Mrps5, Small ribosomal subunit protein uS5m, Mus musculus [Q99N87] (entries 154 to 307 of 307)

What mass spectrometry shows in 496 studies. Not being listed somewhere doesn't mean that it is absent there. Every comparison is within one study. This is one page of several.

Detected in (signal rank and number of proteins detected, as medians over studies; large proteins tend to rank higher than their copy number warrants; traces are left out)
- brain	rank 3000 of 6000 (24 studies, middle half 2300 to 3600)
- cerebellum	rank 3100 of 6300 (6 studies, 1400 to 3900)
- MutuDC cells	rank 3100 of 6400 (1 study)
- mixed forebrain culture	rank 2200 of 3300 (1 study)
- bone marrow inflammatory monocytes	rank 3200 of 6700 (1 study)
- T-cell blasts	rank 2500 of 4100 (1 study)
- bone marrow monocytes	rank 2600 of 4200 (1 study)
- retina	rank 2600 of 4500 (5 studies, 1200 to 4000)
- inhibitory forebrain neurons	rank 2400 of 3800 (1 study)
- gonadal white adipocytes	rank 3400 of 7600 (1 study)
- spinal cord macrophages	rank 3600 of 8400 (1 study)
- Hoxb8-derived macrophages	rank 2800 of 5100 (2 studies, 2800 to 2900)
- hippocampal neurons	rank 3400 of 7300 (2 studies, 2300 to 4500)
- spleen B cells	rank 3100 of 5900 (2 studies, 2900 to 3300)
- bone marrow	rank 3500 of 7600 (2 studies, 3200 to 3900)
- preosteoclasts	rank 3000 of 5600 (1 study)
- spermatocytes	rank 3400 of 7000 (1 study)
- kidney glomerulus	rank 3800 of 8800 (1 study)
- ileum	rank 3200 of 6100 (1 study)
- nucleus accumbens	rank 3000 of 5400 (1 study)
- GT1-7 cells	rank 2500 of 3700 (1 study)
- hippocampus	rank 3100 of 5700 (18 studies, middle half 2700 to 3700)
- E0771 cells	rank 3200 of 6000 (1 study)
- lung tumor	rank 2900 of 5000 (2 studies)
- midbrain	rank 3000 of 5100 (1 study)
- iKras PDAC cells	rank 3000 of 5100 (1 study)
- neocortex	rank 3000 of 5100 (1 study)
- cortex	rank 3500 of 6700 (1 study)
- cortical neurons (Mus musculus with West Nile virus)	rank 3000 of 4800 (1 study)
- testis	rank 3900 of 8400 (3 studies, 3600 to 5200)
- subcutaneous white adipose tissue	rank 3600 of 7100 (2 studies, 3000 to 4300)
- prefrontal cortex	rank 3500 of 6300 (2 studies, 2800 to 4100)
- microglia	rank 2900 of 4400 (4 studies, 1100 to 4300)
- cultured microglia	rank 3700 of 7000 (1 study)
- lung	rank 4000 of 7900 (7 studies, 2500 to 5300)
- retinal progenitor cells	rank 3100 of 4700 (1 study)
- AML cells	rank 3400 of 5600 (1 study)
- embryonic cerebral cortex	rank 3600 of 6200 (2 studies, 3400 to 3700)
- brain endothelial cells	rank 3600 of 6400 (2 studies, 3500 to 3800)
- mast cells	rank 3700 of 6600 (1 study)
- bone marrow-derived macrophages	rank 3600 of 6200 (7 studies, 2000 to 4200)
- pancreatic cancer cells	rank 3900 of 7100 (1 study)
- thoracic aorta	rank 4200 of 7900 (1 study)
- pancreas	rank 4100 of 7400 (2 studies, 3700 to 4500)
- forearm bone	rank 3900 of 6400 (1 study)
- γδT17 cells	rank 4000 of 6100 (1 study)
- glomeruli	rank 5100 of 9700 (1 study)
- round spermatids	rank 4100 of 6100 (2 studies, 3600 to 4500)
- pancreatic islets	rank 4800 of 8500 (2 studies, 4200 to 5400)
- hypothalamus	rank 4300 of 6700 (4 studies, 3400 to 4800)
- splenic red pulp macrophages	rank 4300 of 6400 (1 study)
- liver sinusoidal endothelial cells	rank 4400 of 6500 (1 study)
- epididymal white adipose tissue	rank 4300 of 6200 (3 studies, 2100 to 4500)
- lung fibroblasts	rank 4700 of 7100 (1 study)
- peritoneal macrophages	rank 4600 of 6800 (1 study)

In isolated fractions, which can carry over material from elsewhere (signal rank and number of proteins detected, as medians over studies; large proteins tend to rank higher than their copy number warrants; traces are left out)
- macrophages, ribosomes	rank 200 of 1400 (1 study)
- brown adipose tissue, mitochondria	rank 470 of 4300 (1 study)
- hippocampus, autophagic vesicles	rank 330 of 1800 (1 study)
- heart left ventricle, soluble fraction	rank 510 of 3800 (1 study)
- heart, mitochondria	rank 340 of 1300 (3 studies, 300 to 620)
- heart, decellularized extracellular matrix	rank 500 of 2600 (1 study)
- liver, mitochondria	rank 440 of 2000 (1 study)
- brown adipocytes, mitochondria	rank 560 of 3200 (1 study)
- neocortex, 80S ribosomes	rank 530 of 2200 (1 study)
- small intestinal epithelial cells, membranes	rank 1100 of 6400 (1 study)
- hepatic stellate cells, membranes	rank 900 of 3900 (1 study)
- mesothelial cells, membranes	rank 1200 of 6000 (1 study)
- spinal cord, insoluble fraction	rank 1100 of 3800 (1 study)
- embryonic stem cells, nucleus	rank 1500 of 6700 (1 study)
- C2C12 cells, cytoplasm	rank 1700 of 6900 (1 study)
- liver, cytoplasm	rank 1700 of 6600 (1 study)
- bone marrow, membranes	rank 2200 of 8500 (1 study)
- cerebral cortex, synaptoneurosomes	rank 2500 of 8600 (1 study)

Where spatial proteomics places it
- mitochondrion	cortical neurons, primary neurons, liver, E14TG2a cells, RAW264.7 cells

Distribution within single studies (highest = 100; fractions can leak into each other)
- kidney 100, liver 78, brain 36
- kidney 100, thymus 30, lung 13, spleen 11
- blastocyst 100, late 1-cell embryo 58, morula 49, 8-cell embryo 44, down to late 2-cell embryo 42
- skeletal muscle 100, muscle-tendon junction 67, tendon 16
- BV-2 cells 100, cultured microglia 33, microglia 10
- liver 100, kidney 86, brain 44
- heart 100, small intestine 79, kidney 71, liver 66, down to lung 13
- paw skin 100, dorsal spinal cord 25, dorsal root ganglion 20, sciatic nerve 8
- fractions of 4T1 cells: motile vesicles 100, blebbisomes 63, 2800 g pellet 16, small extracellular vesicles 12, down to large extracellular vesicles 8

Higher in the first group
- primary B cells from mouse lymph nodes, activated in culture; LPS + IL-4 stimulation vs naive: 8.2× (n=3)
- primary B cells from mouse lymph nodes; activated vs naive: 2× (n=3)
- B cells purified from lymph nodes of adult C57BL/6 mice; anti-CD40 + IL-4 (40 h) vs naive: 2.3× (n=3)
- B cells purified from lymph nodes of adult C57BL/6 mice; anti-IgM (40 h) vs naive: 2.5× (n=3)
- B cells purified from lymph nodes of adult C57BL/6 mice; anti-IgM + anti-CD40 (40 h) vs naive: 2.9× (n=3)
- B cells purified from lymph nodes of adult C57BL/6 mice; anti-IgM + anti-CD40 + IL-4 (40 h) vs naive: 2.8× (n=3)
- B cells purified from lymph nodes of adult C57BL/6 mice; anti-IgM + IL-4 (40 h) vs naive: 2.6× (n=3)
- blastocysts from C57BL/6J female x PWK/PhJ male mice, cultured in vitro from 8-cell embryos vs full-grown oocytes of C57BL/6J female mice; blastocyst vs full-grown oocyte: quantified only in Blastocyst (n=2)
- brown adipose tissue of mice; 12 weeks high-fat diet vs chow diet, in wild type: 1.5× (n=4)
- CD8+ T cells from wild-type mice; CD3/CD28 stimulation for 48 h vs not stimulated, Foxk1 knockout: 1.7× (n=4)
- mouse embryonic fibroblasts and early iPSC colonies during reprogramming with Yamanaka factors; CYLD-deficient vs wild-type, day 3 of reprogramming: 1.5× (n=3)
- mouse embryonic fibroblasts and early iPSC colonies during reprogramming with Yamanaka factors; CYLD-deficient vs wild-type, day 4 of reprogramming: 1.6× (n=3)
- Percoll-purified mitochondria from hearts of mice; Mterf4 knockout vs control: 3.3× (n=4)
- Percoll-purified mitochondria from hearts of mice; Lrpprc knockout vs control: 2.3× (n=3)
- Percoll-purified mitochondria from hearts of mice; Lrpprc knockout vs control at 7 weeks of age: 1.9× (n=4)
- left ventricular heart tissue of mice with cardiomyocyte-selective Rhot1/2 deletion or controls; cardiomyocyte Rhot1/2 knockout vs control, at 4 weeks of age: 1.7× (n=6)
- kidney of C57BL/6J mice; 4 weeks vs 1 week of age: 1.6× (n=10)
- liver of mice; liver-specific Lonp1 knockout vs wild type: 2× (n=3)
- primary hepatocytes isolated from liver of adult male C57BL/6NTac mice and 2D-cultured vs liver of adult male C57BL/6NTac mice; 24 h 2D culture of primary hepatocytes vs whole liver: quantified only in Cultured 24 h (n=8)
- sorted male germ cells from mouse testis; zygotene vs leptotene spermatocytes: 2× (n=3)
- sorted male germ cells from mouse testis; early diplotene vs late pachytene spermatocytes: 1.5× (n=3)
- subcutaneous white adipose tissue of male C57BL/6J mice; cold (5 °C) vs thermoneutral (30 °C), 3 weeks: 3.3× (n=5)

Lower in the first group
- in vitro activated cytotoxic T lymphocytes from mouse, maintained in IL-2; Usp30 knockout vs wild type, IL-2 maintained: 5.5× (n=4)
- in vitro activated cytotoxic T lymphocytes from mouse, maintained in IL-2; Usp30 knockout vs wild type, both restimulated with anti-CD3 for 4.5 h: 4.9× (n=4)
- in vitro activated cytotoxic T lymphocytes from mouse, maintained in IL-2; Usp30 knockout vs wild type, both restimulated with anti-CD3 for 4.5 h plus cycloheximide: 8.9× (n=4)
- mouse embryonic fibroblasts; 1.5 mM IMT (48 h) vs untreated control: 3.1× (n=4)
- ZFP143-FKBP knock-in E14 mouse embryonic stem cells; dTAG-V1 (24 h) vs DMSO: 1.6× (n=4)
- ultrapure mitochondria isolated from hearts of 17-week-old mice; Ssbp1 knockout vs control: 2.2× (n=5)
- Percoll-purified mitochondria from hearts of mice; Polrmt knockout vs control: 8.9× (n=9)
- Percoll-purified mitochondria from hearts of mice; Twnk knockout vs control: quantified only in Twnk control (n=3)
- hearts of mice; AAV wild-type Rbm20 vs PBS, in wild-type mice: 1.3× (n=4)
- NP-40 soluble fraction of left ventricles of 14-17 week old mice; Rbm20 R636Q knock-in vs wild type: 1.4× (n=6)
- neutrophils differentiated from mouse Hoxb8 cells for 4 days vs mouse Hoxb8 cell-derived progenitors, before differentiation; day 4 neutrophils vs day 0 progenitors, control cells: 1.7× (n=3)
- kidney of adult mice; unilateral ureteral obstruction vs sham operation: quantified only in Sham (n=5)
- liver tissue of adult male C57BL/6N mice on a chow diet; IMT vs vehicle, both on a chow diet: 4× (n=3)
- liver tissue of adult male C57BL/6N mice on a high-fat diet; IMT vs vehicle, both on a high-fat diet: 3.9× (n=3)
- ultrapure mitochondria isolated from liver of adult male C57BL/6N mice on a chow diet; IMT vs vehicle, both on a chow diet: 4.3× (n=3)
- ultrapure mitochondria isolated from liver of adult male C57BL/6N mice on a high-fat diet; IMT vs vehicle, both on a high-fat diet: 4× (n=3)
- cytoplasmic fraction of livers from 3-month-old C57BL/6 mice; hepatocyte-specific Atg7 knockout vs control: 2.4×
- liver of mice; high-fat diet vs normal chow diet: 1.5× (n=8)
- whole lung of C57BL/6 mice; old (24 months) vs young (3 months): quantified only in young (n=4)
- cultured primary mouse mast cells; IgE and IL-33 vs untreated: 1.8× (n=4)
- cultured primary mouse mast cells; IL-4 and IL-33 vs untreated: 1.6× (n=4)
- cultured primary mouse mast cells; IgE, IL-4 and IL-33 vs untreated: 3.1× (n=4)
- mouse NIH-3T3 fibroblasts; valinomycin vs vehicle: quantified only in DMSO control (n=3)
- oocytes isolated from mouse ovaries; postnatal day 15 vs day 10: 2.1× (n=6)
- right ventricle of mice; Pkp2 conditional knockout vs control: 1.5× (n=5)
- skeletal muscle of C57BL/6N mice; CAG-TFAM overexpression vs control: 3.2× (n=4)

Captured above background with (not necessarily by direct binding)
- RNA-bound peptides from brain cells of 12-week-old wild-type and R6/2 Huntington's disease model mice; UV cross-linked vs non-cross-linked, wild type: 270× (n=5)
- RNA-bound peptides from brain cells of 12-week-old wild-type and R6/2 Huntington's disease model mice; UV cross-linked vs non-cross-linked, R6/2 model: 140× (n=5)
- nuclear extracts of mouse embryonic stem cells incubated with beads; Klf2 pull-down vs control pull-down: quantified only in Klf2 pull-down (n=2, technical repeats)
- EU-RNA click-chemistry pull-downs from mouse embryonic stem cells; EU-labelled vs no-EU control, 2 h of NANOG degradation: quantified only in EU 2 h (n=3)
- EU-RNA click-chemistry pull-downs from mouse embryonic stem cells; EU-labelled vs no-EU control, 6 h of NANOG degradation: 2.4× (n=3)
- pull-downs from nucleoplasmic fractions of livers of wild-type mice vs pull-downs from pooled nucleoplasmic and nucleolar fractions of livers of wild-type mice; BMAL1 pull-down vs IgG, nucleoplasmic fraction at ZT8: 3.2× (n=4)
- GST pull-downs from nuclear extracts of livers of adult male C57BL/6N mice; GST-Zfp697 pull-down vs GST alone: quantified only in GST-Zfp697 (n=3)
- antibody-guided proximity-labeling pull-downs from mouse RAW264.7 macrophage cells; SSBP1 antibody vs PABPC1 antibody: 2.8× (n=3)
- streptavidin pull-downs of biotinylated proteins from mouse RAW264.7 macrophage cells expressing TurboID; TurboID-TTP pull-down vs TurboID alone, both after LPS for 4 h: 4.9× (n=3)
- streptavidin pull-downs of biotinylated proteins from mouse RAW264.7 macrophage cells expressing TurboID; TurboID-TTP pull-down vs TurboID alone, both after epoxomicin for 4 h: 2.8× (n=3)

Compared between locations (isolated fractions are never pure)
- extracellular vesicles from mouse 4T1 breast cancer cells; MoVes vs small EVs: 6.6× higher (n=3)
- extracellular vesicles from mouse 4T1 breast cancer cells; MoVes vs large EVs: 11× higher (n=3)
- Mus musculus; kidney vs brain: 2.7× higher (n=2)
- Mus musculus; kidney vs brain: 1.9× higher (n=2)
- Mus musculus; liver vs brain: 2.1× higher (n=2)
- Mus musculus; liver vs brain: 2.3× higher (n=2)
- Mus musculus; lung vs kidney: 8.6× lower (n=3)
- mouse neural stem cells; nucleus vs cytosol: 1.9× higher (n=4)
- Mus musculus; preCFU-E vs preMegE, both wild type: 3.3× higher (n=3)
- heart tissue of mice; right atrium vs right ventricle: 1.6× lower (n=3)
- soleus muscle of mice, dissected into parts; tendon vs central muscle: 6.4× lower (n=4)
- soleus muscle of mice, dissected into parts; tendon vs muscle-tendon junction: 4.3× lower (n=4)
- Mus musculus; thymus vs spleen: 2.4× higher (n=3)